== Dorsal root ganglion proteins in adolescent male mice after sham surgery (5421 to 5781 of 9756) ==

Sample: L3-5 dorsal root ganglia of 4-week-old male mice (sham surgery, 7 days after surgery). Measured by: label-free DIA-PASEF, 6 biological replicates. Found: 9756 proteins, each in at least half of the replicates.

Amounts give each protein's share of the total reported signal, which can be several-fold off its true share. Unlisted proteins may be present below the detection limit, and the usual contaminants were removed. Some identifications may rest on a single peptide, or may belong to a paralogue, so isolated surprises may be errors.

- Ano8, Anoctamin-8 [22 ppm]
- Hpf1, Histone PARylation factor 1 [22 ppm]
- Taf6l, TAF6-like RNA polymerase II p300/CBP-associated factor-associated factor 65 kDa subunit 6L [22 ppm]
- Icmt, Protein-S-isoprenylcysteine O-methyltransferase [22 ppm]
- Samd4b, Protein Smaug homolog 2 [22 ppm]
- Znf428, Zinc finger protein 428 [22 ppm]
- Rprd1a, Regulation of nuclear pre-mRNA domain-containing protein 1A [22 ppm]
- Cracd, Capping protein-inhibiting regulator of actin dynamics [22 ppm]
- Pomt2, Protein O-mannosyl-transferase 2 [22 ppm]
- Ndufaf6, NADH dehydrogenase (ubiquinone) complex I, assembly factor 6 [22 ppm]
- Stk19 [22 ppm]
- Gatad2a, Transcriptional repressor p66 alpha [22 ppm]
- Arf2, ADP-ribosylation factor 2 [22 ppm]
- Rapgef2, Rap guanine nucleotide exchange factor 2 [22 ppm]
- Cpn2, Carboxypeptidase N subunit 2 [22 ppm]
- Egfl8, Epidermal growth factor-like protein 8 [22 ppm]
- Mrps23, Small ribosomal subunit protein mS23 [22 ppm]
- Trim16, Tripartite motif-containing protein 16 [22 ppm]
- Dync2h1, Cytoplasmic dynein 2 heavy chain 1 [22 ppm]
- Cyth3, Cytohesin-3 [22 ppm]
- Kctd16, BTB/POZ domain-containing protein KCTD16 [22 ppm]
- Thbs4, Thrombospondin-4 [22 ppm]
- Dclre1a, DNA cross-link repair 1A protein [22 ppm, found in 4 of 6]
- Cnot10, CCR4-NOT transcription complex subunit 10 [22 ppm]
- Abca7, ATP-binding cassette sub-family A member 7 [22 ppm]
- Arhgap24, Rho GTPase-activating protein 24 [22 ppm]
- Tac1, Protachykinin-1 [22 ppm]
- Pld2, Phospholipase D2 [22 ppm]
- Zfp36l2, mRNA decay activator protein ZFP36L2 [22 ppm]
- Cnot4, CCR4-NOT transcription complex subunit 4 [22 ppm]
- Spacdr [22 ppm]
- Cd109, CD109 antigen [22 ppm]
- Snapin, SNARE-associated protein Snapin [22 ppm]
- Olfm1, Noelin [22 ppm]
- Gcnt2, N-acetyllactosaminide beta-1,6-N-acetylglucosaminyl-transferase [22 ppm]
- Edc3, Enhancer of mRNA-decapping protein 3 [22 ppm]
- Ankib1, Ankyrin repeat and IBR domain-containing protein 1 [22 ppm]
- Enox1/Enox2, Ecto-NOX disulfide-thiol exchanger 1 [22 ppm]
- Dgat1, Diacylglycerol O-acyltransferase 1 [22 ppm]
- Clcn3, H(+)/Cl(-) exchange transporter 3 [22 ppm]
- Dis3, Exosome complex exonuclease RRP44 [22 ppm]
- Hp, Haptoglobin [22 ppm]
- Disp3, Protein dispatched homolog 3 [22 ppm]
- Fam50a, Protein FAM50A [22 ppm]
- Macrod2, ADP-ribose glycohydrolase MACROD2 [22 ppm]
- Ube2f, NEDD8-conjugating enzyme UBE2F [22 ppm]
- Tcn2, Transcobalamin-2 [22 ppm]
- Nt5m, 5'(3')-deoxyribonucleotidase, mitochondrial [22 ppm]
- Scamp4, Secretory carrier-associated membrane protein 4 [22 ppm, found in 3 of 6]
- Cyp2s1, Cytochrome P450 2S1 [22 ppm]
- Tspan14, Tetraspanin-14 [22 ppm]
- Pi4kb, Phosphatidylinositol 4-kinase beta [22 ppm]
- Bod1l, Biorientation of chromosomes in cell division protein 1-like 1 [22 ppm]
- Mark4, MAP/microtubule affinity-regulating kinase 4 [22 ppm]
- Sv2b, Synaptic vesicle glycoprotein 2B [22 ppm]
- Ccdc186, Coiled-coil domain-containing protein 186 [22 ppm]
- Epn3, Epsin-3 [22 ppm]
- Fndc3a, Fibronectin type-III domain-containing protein 3A [22 ppm]
- Siglec1, Sialoadhesin [22 ppm]
- Ndfip1, NEDD4 family-interacting protein 1 [22 ppm]
- Maco1, Macoilin [22 ppm]
- Strip1, Striatin-interacting protein 1 [22 ppm]
- Trak1, Trafficking kinesin-binding protein 1 [22 ppm]
- Atpaf1, ATP synthase mitochondrial F1 complex assembly factor 1 [22 ppm]
- Mbd3, Methyl-CpG-binding domain protein 3 [22 ppm]
- Adi1, Acireductone dioxygenase [22 ppm]
- Garnl3, GTPase-activating Rap/Ran-GAP domain-like protein 3 [22 ppm]
- Hsbp1, Heat shock factor-binding protein 1 [22 ppm]
- Lipe, Hormone-sensitive lipase [22 ppm]
- Fosl1, Fos-related antigen 1 [22 ppm, found in 4 of 6]
- Ttc4, Tetratricopeptide repeat protein 4 [22 ppm]
- Ei24, Etoposide-induced protein 2.4 [22 ppm]
- Tmem233, Transmembrane protein 233 [22 ppm]
- Tmem9b, Transmembrane protein 9B [22 ppm]
- Myorg, Myogenesis-regulating glycosidase [21 ppm]
- Mlycd, Malonyl-CoA decarboxylase, mitochondrial [21 ppm]
- Manea, Glycoprotein endo-alpha-1,2-mannosidase [21 ppm]
- Slc6a15, Sodium-dependent neutral amino acid transporter B(0)AT2 [21 ppm]
- Znf330, Zinc finger protein 330 [21 ppm]
- Ttc27, Tetratricopeptide repeat protein 27 [21 ppm]
- Shc4, SHC-transforming protein 4 [21 ppm]
- Nudt10/Nudt11, Diphosphoinositol polyphosphate phosphohydrolase 3-alpha [21 ppm]
- Erbin, Erbin [21 ppm]
- Cit, Citron Rho-interacting kinase [21 ppm]
- Stn1, CST complex subunit STN1 [21 ppm]
- Ctss, Cathepsin S [21 ppm]
- Brf1, Transcription factor IIIB 90 kDa subunit [21 ppm]
- Casp8, Caspase-8 [21 ppm]
- F8a1, 40-kDa huntingtin-associated protein [21 ppm]
- Snx15, Sorting nexin-15 [21 ppm]
- Keap1, Kelch-like ECH-associated protein 1 [21 ppm]
- Ndc1, Nucleoporin NDC1 [21 ppm]
- Nudt19, Acyl-coenzyme A diphosphatase NUDT19 [21 ppm]
- Zbtb20, Zinc finger and BTB domain-containing protein 20 [21 ppm]
- Pikfyve, 1-phosphatidylinositol 3-phosphate 5-kinase [21 ppm]
- Fam219a, Protein FAM219A [21 ppm]
- Sh3bp1, SH3 domain-binding protein 1 [21 ppm]
- Mrpl20, Large ribosomal subunit protein bL20m [21 ppm]
- Ap5b1, AP-5 complex subunit beta-1 [21 ppm]
- Mtss2, Protein MTSS 2 [21 ppm]
- Ankle2, Ankyrin repeat and LEM domain-containing protein 2 [21 ppm]
- Bltp2, Bridge-like lipid transfer protein family member 2 [21 ppm]
- Tomm40l, Mitochondrial import receptor subunit TOM40B [21 ppm]
- Galnt13, Polypeptide N-acetylgalactosaminyltransferase 13 [21 ppm]
- Dnmt1, DNA (cytosine-5)-methyltransferase 1 [21 ppm]
- Col16a1, Collagen alpha-1(XVI) chain [21 ppm]
- Bag2, BAG family molecular chaperone regulator 2 [21 ppm]
- Rrp12, RRP12-like protein [21 ppm]
- Retreg1, Reticulophagy regulator 1 [21 ppm]
- Uxs1, UDP-glucuronic acid decarboxylase 1 [21 ppm]
- Slc35f1, Solute carrier family 35 member F1 [21 ppm, found in 5 of 6]
- Slco3a1, Solute carrier organic anion transporter family member 3A1 [21 ppm]
- Naa40, N-alpha-acetyltransferase 40 [21 ppm]
- Asah2, Neutral ceramidase [21 ppm]
- Rrp1, Ribosomal RNA processing protein 1 homolog A [21 ppm]
- Plekhg5, Pleckstrin homology domain-containing family G member 5 [21 ppm]
- Zc3h18, Zinc finger CCCH domain-containing protein 18 [21 ppm]
- Gtf3c2, General transcription factor 3C polypeptide 2 [21 ppm]
- Nrp2, Neuropilin-2 [21 ppm]
- Cnot2, CCR4-NOT transcription complex subunit 2 [21 ppm]
- Scara3, Scavenger receptor class A member 3 [21 ppm]
- Pde4dip, Myomegalin [21 ppm]
- Inpp5k, Inositol polyphosphate 5-phosphatase K [21 ppm]
- Rnf25, E3 ubiquitin-protein ligase RNF25 [21 ppm]
- Cant1, Soluble calcium-activated nucleotidase 1 [21 ppm]
- Mapkapk2, MAP kinase-activated protein kinase 2 [21 ppm]
- Rbms2, RNA-binding motif, single-stranded-interacting protein 2 [21 ppm]
- Slc30a7, Zinc transporter 7 [21 ppm]
- Armt1, Damage-control phosphatase ARMT1 [21 ppm]
- Ndst3/Ndst4, Bifunctional heparan sulfate N-deacetylase/N-sulfotransferase 3 [21 ppm]
- Zer1, Protein zer-1 homolog [21 ppm]
- Trmt1, tRNA (guanine(26)-N(2))-dimethyltransferase [21 ppm]
- Rfc1, Replication factor C subunit 1 [21 ppm]
- Tmtc4, Protein O-mannosyl-transferase TMTC4 [21 ppm]
- Lrrc8d, Volume-regulated anion channel subunit LRRC8D [21 ppm]
- Cpeb4, Cytoplasmic polyadenylation element-binding protein 4 [21 ppm]
- Aldh1l2, Mitochondrial 10-formyltetrahydrofolate dehydrogenase [21 ppm]
- Pomk, Protein O-mannose kinase [21 ppm]
- Kalrn/Trio, Kalirin [21 ppm]
- Golph3l, Golgi phosphoprotein 3-like [21 ppm]
- Ptpn9, Tyrosine-protein phosphatase non-receptor type 9 [21 ppm]
- Cd38, ADP-ribosyl cyclase/cyclic ADP-ribose hydrolase 1 [21 ppm]
- Tbc1d4, TBC1 domain family member 4 [21 ppm]
- Plpp6, Polyisoprenoid diphosphate/phosphate phosphohydrolase PLPP6 [21 ppm]
- Gvin1, Interferon-induced very large GTPase 1 [21 ppm]
- Brk1, Protein BRICK1 [21 ppm]
- Ubp1, Upstream-binding protein 1 [21 ppm]
- Dapk3, Death-associated protein kinase 3 [21 ppm]
- Casp12, Caspase-12 [21 ppm]
- Plxna2, Plexin-A2 [21 ppm]
- Eln, Elastin [21 ppm]
- Stk26, Serine/threonine-protein kinase 26 [21 ppm]
- Wnt10a, Protein Wnt-10a [21 ppm, found in 4 of 6]
- Ube2a, Ubiquitin-conjugating enzyme E2 A [21 ppm]
- Mpp3, MAGUK p55 subfamily member 3 [21 ppm, found in 3 of 6]
- Chsy1, Chondroitin sulfate synthase 1 [21 ppm]
- Bcan, Brevican core protein [21 ppm]
- Evi5, Ecotropic viral integration site 5 protein [21 ppm]
- Acot6, Acyl-coenzyme A thioesterase 6 [21 ppm]
- Nhlrc3, NHL repeat-containing protein 3 [21 ppm]
- Aftph, Aftiphilin [21 ppm]
- Sin3a, Paired amphipathic helix protein Sin3a [21 ppm]
- Ldhd, Probable D-lactate dehydrogenase, mitochondrial [21 ppm]
- Vps72, Vacuolar protein sorting-associated protein 72 homolog [21 ppm]
- Clvs1/Clvs2, Clavesin-1 [21 ppm]
- Romo1, Reactive oxygen species modulator 1 [21 ppm]
- Ldb1, LIM domain-binding protein 1 [21 ppm]
- Kcna6, Potassium voltage-gated channel subfamily A member 6 [21 ppm]
- Aldh16a1, Aldehyde dehydrogenase family 16 member A1 [21 ppm]
- Myo10, Unconventional myosin-X [21 ppm]
- Bckdk, Branched-chain alpha-ketoacid dehydrogenase kinase [21 ppm]
- Cstf2/Cstf2t, Cleavage stimulation factor subunit 2 [21 ppm]
- Pak1ip1, p21-activated protein kinase-interacting protein 1 [21 ppm]
- Alg14, UDP-N-acetylglucosamine transferase subunit ALG14 [21 ppm]
- Gdap2, Ganglioside-induced differentiation-associated protein 2 [21 ppm]
- Tmem167a, Protein kish-A [21 ppm]
- Xpo4, Exportin-4 [21 ppm]
- Mcm5, DNA replication licensing factor MCM5 [21 ppm]
- Cep97, Centrosomal protein of 97 kDa [21 ppm]
- Pkd2, Polycystin-2 [21 ppm]
- Tlr3, Toll-like receptor 3 [21 ppm]
- Nup58, Nucleoporin p58/p45 [21 ppm]
- Wdr45, WD repeat domain phosphoinositide-interacting protein 4 [21 ppm]
- Cnot11, CCR4-NOT transcription complex subunit 11 [21 ppm]
- Rictor, Rapamycin-insensitive companion of mTOR [21 ppm]
- Pdpn, Podoplanin [21 ppm]
- Plpp1, Phospholipid phosphatase 1 [21 ppm]
- Taok2, Serine/threonine-protein kinase TAO2 [21 ppm]
- Acrbp, Acrosin-binding protein [21 ppm, found in 3 of 6]
- Cacna2d3, Voltage-dependent calcium channel subunit alpha-2/delta-3 [21 ppm]
- Cabp1, Calcium-binding protein 1 [21 ppm]
- Pias1/Pias2, E3 SUMO-protein ligase PIAS1 [21 ppm]
- Trim13, E3 ubiquitin-protein ligase TRIM13 [21 ppm]
- Haghl, Hydroxyacylglutathione hydrolase-like protein [21 ppm]
- Cerk, Ceramide kinase [21 ppm]
- Cmc2, COX assembly mitochondrial protein 2 homolog [21 ppm]
- Plekha2, Pleckstrin homology domain-containing family A member 2 [21 ppm]
- Lrba, Lipopolysaccharide-responsive and beige-like anchor protein [21 ppm]
- Rasa4, Ras GTPase-activating protein 4 [21 ppm]
- Reep3, Receptor expression-enhancing protein 3 [21 ppm]
- Nelfa, Negative elongation factor A [20 ppm]
- Qrsl1, Glutamyl-tRNA(Gln) amidotransferase subunit A, mitochondrial [20 ppm]
- Coq7, NADPH-dependent 3-demethoxyubiquinone 3-hydroxylase, mitochondrial [20 ppm]
- Akt2, RAC-beta serine/threonine-protein kinase [20 ppm]
- Leprot, Leptin receptor gene-related protein [20 ppm]
- Ugcg, Ceramide glucosyltransferase [20 ppm]
- Leprotl1, Leptin receptor overlapping transcript-like 1 [20 ppm]
- Dhrs13, Dehydrogenase/reductase SDR family member 13 [20 ppm]
- Nadk2, NAD kinase 2, mitochondrial [20 ppm]
- Def6, Differentially expressed in FDCP 6 [20 ppm]
- Lyar, Cell growth-regulating nucleolar protein [20 ppm]
- Ltbp1, Latent-transforming growth factor beta-binding protein 1 [20 ppm]
- Plekhf1, Pleckstrin homology domain-containing family F member 1 [20 ppm]
- Cyp2j5/Cyp2j6, Cytochrome P450 2J5 [20 ppm]
- Tbc1d24, TBC1 domain family member 24 [20 ppm]
- Ercc2, General transcription and DNA repair factor IIH helicase subunit XPD [20 ppm]
- Bbs2, BBSome complex member BBS2 [20 ppm]
- Mgrn1/Rnf157, E3 ubiquitin-protein ligase MGRN1 [20 ppm]
- Irf2bp2/Irf2bpl, Interferon regulatory factor 2-binding protein 2 [20 ppm]
- Focad, Focadhesin [20 ppm]
- Cutc, Copper homeostasis protein cutC homolog [20 ppm]
- Mpo, Myeloperoxidase [20 ppm]
- Dcaf1, DDB1- and CUL4-associated factor 1 [20 ppm]
- Mrpl33, Large ribosomal subunit protein bL33m [20 ppm]
- Ppp2r5a, Serine/threonine-protein phosphatase 2A 56 kDa regulatory subunit alpha isoform [20 ppm]
- Sh2b1, SH2B adapter protein 1 [20 ppm]
- Palm3, Paralemmin-3 [20 ppm]
- Pno1, RNA-binding protein PNO1 [20 ppm]
- Phactr1, Phosphatase and actin regulator 1 [20 ppm]
- Sumf1, Formylglycine-generating enzyme [20 ppm]
- Mettl13, eEF1A lysine and N-terminal methyltransferase [20 ppm]
- Slc12a6, Solute carrier family 12 member 6 [20 ppm]
- Grin1, Glutamate receptor ionotropic, NMDA 1 [20 ppm]
- Rhbdf1, Inactive rhomboid protein 1 [20 ppm]
- Gfod1, Glucose-fructose oxidoreductase domain-containing protein 1 [20 ppm]
- Eif2s3y, Eukaryotic translation initiation factor 2 subunit 3, Y-linked [20 ppm]
- Mtus1, Microtubule-associated tumor suppressor 1 homolog [20 ppm]
- Selenop, Selenoprotein P [20 ppm]
- Cdkn2c, Cyclin-dependent kinase 4 inhibitor C [20 ppm]
- Mrpl3, Large ribosomal subunit protein uL3m [20 ppm]
- Gtf2b, Transcription initiation factor IIB [20 ppm]
- Nemp1, Nuclear envelope integral membrane protein 1 [20 ppm]
- Thsd7a, Thrombospondin type-1 domain-containing protein 7A [20 ppm]
- Adamtsl4, ADAMTS-like protein 4 [20 ppm]
- Psd3, PH and SEC7 domain-containing protein 3 [20 ppm]
- Stx1a, Syntaxin-1A [20 ppm]
- Tmem177, Transmembrane protein 177 [20 ppm]
- Ica1, Islet cell autoantigen 1 [20 ppm]
- Leng8, Leukocyte receptor cluster member 8 homolog [20 ppm]
- Mki67, Proliferation marker protein Ki-67 [20 ppm]
- Setdb1, Histone-lysine N-methyltransferase SETDB1 [20 ppm]
- Ppp1r13l, RelA-associated inhibitor [20 ppm]
- Axl, Tyrosine-protein kinase receptor UFO [20 ppm]
- Ube2q1, Ubiquitin-conjugating enzyme E2 Q1 [20 ppm]
- Mad2l1, Mitotic spindle assembly checkpoint protein MAD2A [20 ppm]
- Dera, Deoxyribose-phosphate aldolase [20 ppm]
- Tsc22d3, TSC22 domain family protein 3 [20 ppm]
- Tsc1, Hamartin [20 ppm]
- Cdk17, Cyclin-dependent kinase 17 [20 ppm]
- Igf2bp2, Insulin-like growth factor 2 mRNA-binding protein 2 [20 ppm]
- Slc22a23, Solute carrier family 22 member 23 [20 ppm]
- Fuca2, Plasma alpha-L-fucosidase [20 ppm]
- Exosc8, Exosome complex component RRP43 [20 ppm]
- Rpf2, Ribosome production factor 2 homolog [20 ppm]
- Pcid2, PCI domain-containing protein 2 [20 ppm]
- Dtx3, Probable E3 ubiquitin-protein ligase DTX3 [20 ppm]
- Nap1l5, Nucleosome assembly protein 1-like 5 [20 ppm]
- Nr3c1, Glucocorticoid receptor [20 ppm]
- Chadl, Chondroadherin-like protein [20 ppm]
- Exd2, Exonuclease 3'-5' domain-containing protein 2 [20 ppm]
- Tmem263, Transmembrane protein 263 [20 ppm]
- Traf3, TNF receptor-associated factor 3 [20 ppm]
- Nabp2, SOSS complex subunit B1 [20 ppm]
- Nsg1, Neuronal vesicle trafficking-associated protein 1 [20 ppm]
- Elane, Neutrophil elastase [20 ppm]
- Ppp1r13b, Apoptosis-stimulating of p53 protein 1 [20 ppm]
- Pih1d1, PIH1 domain-containing protein 1 [20 ppm]
- Selenos, Selenoprotein S [20 ppm]
- C1qtnf5, Complement C1q tumor necrosis factor-related protein 5 [20 ppm]
- Crebbp/Ep300, Histone lysine acetyltransferase CREBBP [20 ppm]
- Serpinb8, Serpin B8 [20 ppm]
- Mettl16, RNA N(6)-adenosine-methyltransferase METTL16 [20 ppm]
- Ccdc134, Coiled-coil domain-containing protein 134 [20 ppm]
- Vstm2l, V-set and transmembrane domain-containing protein 2-like protein [20 ppm]
- Nfya, Nuclear transcription factor Y subunit alpha [20 ppm]
- Mdm1, Nuclear protein MDM1 [20 ppm]
- Fbxl2, F-box/LRR-repeat protein 2 [20 ppm]
- Pex13, Peroxisomal membrane protein PEX13 [20 ppm]
- Hbb-bh0/Hbb-bh1, Hemoglobin subunit beta-H0 [20 ppm]
- Fyco1, FYVE and coiled-coil domain-containing protein 1 [20 ppm]
- Ccdc43, Coiled-coil domain-containing protein 43 [20 ppm]
- Txndc15, Thioredoxin domain-containing protein 15 [20 ppm]
- Atrn, Attractin [20 ppm]
- Nras, GTPase NRas [20 ppm]
- Exoc6, Exocyst complex component 6 [20 ppm]
- Trim24, Transcription intermediary factor 1-alpha [20 ppm]
- Cdk4, Cyclin-dependent kinase 4 [20 ppm]
- Spire1, Protein spire homolog 1 [20 ppm]
- Dtd2, D-aminoacyl-tRNA deacylase 2 [20 ppm]
- Timp3, Metalloproteinase inhibitor 3 [20 ppm]
- Renbp, N-acylglucosamine 2-epimerase [20 ppm]
- Nup43, Nucleoporin Nup43 [20 ppm]
- Mpped1/Mpped2, Metallophosphoesterase domain-containing protein 1 [20 ppm]
- Pecam1, Platelet endothelial cell adhesion molecule [20 ppm]
- Lhpp, Phospholysine phosphohistidine inorganic pyrophosphate phosphatase [20 ppm]
- Abcb10, ATP-binding cassette sub-family B member 10, mitochondrial [20 ppm]
- Parp9, Protein mono-ADP-ribosyltransferase PARP9 [20 ppm]
- Fam135b, Protein FAM135B [20 ppm, found in 3 of 6]
- Radil, Ras-associating and dilute domain-containing protein [20 ppm]
- Commd4, COMM domain-containing protein 4 [20 ppm]
- Plscr1, Phospholipid scramblase 1 [20 ppm]
- Septin1/Septin4/Septin5, Septin-1 [20 ppm, found in 4 of 6]
- Pus1, Pseudouridylate synthase 1 homolog [20 ppm]
- Bbs7, BBSome complex member BBS7 [20 ppm]
- Ncbp3, Nuclear cap-binding protein subunit 3 [20 ppm]
- Apbb1, Amyloid beta precursor protein binding family B member 1 [20 ppm]
- Mocs2 [20 ppm]
- Dnajc24, DnaJ homolog subfamily C member 24 [20 ppm]
- Plxnc1, Plexin-C1 [20 ppm]
- Fbp2, Fructose-1,6-bisphosphatase isozyme 2 [20 ppm]
- Ces2c/Ces2e, Acylcarnitine hydrolase [20 ppm]
- Amz2, Archaemetzincin-2 [20 ppm]
- Tmem45b, Transmembrane protein 45B [20 ppm]
- Gfra3, GDNF family receptor alpha-3 [20 ppm]
- Dda1, DET1- and DDB1-associated protein 1 [19 ppm]
- Zdhhc13, Palmitoyltransferase ZDHHC13 [19 ppm]
- Abcd2, ATP-binding cassette sub-family D member 2 [19 ppm]
- Znf592, Zinc finger protein 592 [19 ppm]
- Lox, Protein-lysine 6-oxidase [19 ppm]
- Strada, STE20-related kinase adapter protein alpha [19 ppm]
- Cenpe, Centromere-associated protein E [19 ppm]
- Atg13, Autophagy-related protein 13 [19 ppm]
- Oasl2, 2'-5'-oligoadenylate synthase-like protein 2 [19 ppm]
- Ptpn21, Tyrosine-protein phosphatase non-receptor type 21 [19 ppm]
- Akt1s1, Proline-rich AKT1 substrate 1 [19 ppm]
- C2cd5, C2 domain-containing protein 5 [19 ppm]
- Mxra7, Matrix-remodeling-associated protein 7 [19 ppm]
- Pak4, Serine/threonine-protein kinase PAK 4 [19 ppm]
- Exosc10, Exosome complex component 10 [19 ppm]
- Nol9, Polynucleotide 5'-hydroxyl-kinase NOL9 [19 ppm]
- Nprl2, GATOR1 complex protein NPRL2 [19 ppm]
- Nrp1, Neuropilin-1 [19 ppm]
- Fez2, Fasciculation and elongation protein zeta-2 [19 ppm]
- Parp12, Protein mono-ADP-ribosyltransferase PARP12 [19 ppm]
- Cacnb1/Cacnb2/Cacnb3/…, Voltage-dependent L-type calcium channel subunit beta-1 [19 ppm]
- Wdr24, GATOR2 complex protein WDR24 [19 ppm]
- Tgfb1i1, Transforming growth factor beta-1-induced transcript 1 protein [19 ppm]
- Pja2, E3 ubiquitin-protein ligase Praja-2 [19 ppm]
- Arhgef10l, Rho guanine nucleotide exchange factor 10-like protein [19 ppm]
- Nr2c2, Nuclear receptor subfamily 2 group C member 2 [19 ppm]
- Mief1, Mitochondrial dynamics protein MID51 [19 ppm]
- Plcl1, Inactive phospholipase C-like protein 1 [19 ppm]
- Lztr1, Leucine-zipper-like transcriptional regulator 1 [19 ppm]
- Slc30a1, Proton-coupled zinc antiporter SLC30A1 [19 ppm]
- Vwa7, von Willebrand factor A domain-containing protein 7 [19 ppm]
- Mrpl32, Large ribosomal subunit protein bL32m [19 ppm]
- Glt8d1, Glycosyltransferase 8 domain-containing protein 1 [19 ppm]
- Fbxo11, F-box only protein 11 [19 ppm]
- Ppwd1, Peptidylprolyl isomerase domain and WD repeat-containing protein 1 [19 ppm]
- Nck2, Cytoplasmic protein NCK2 [19 ppm]
- Celf4, CUGBP Elav-like family member 4 [19 ppm]